Title: PE 44:8

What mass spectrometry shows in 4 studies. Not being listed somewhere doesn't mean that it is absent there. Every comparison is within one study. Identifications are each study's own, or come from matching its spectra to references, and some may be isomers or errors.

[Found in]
- frontal cortex (Homo sapiens)	1 study
- brain (Mus musculus)	1 study
- spinal cord (Mus musculus)	1 study
- liver (Mus musculus)	1 study

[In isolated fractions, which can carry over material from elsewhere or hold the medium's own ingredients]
- frontal cortex, extracellular vesicles (Homo sapiens)	1 study
- skeletal muscle, mitochondria (Mus musculus)	1 study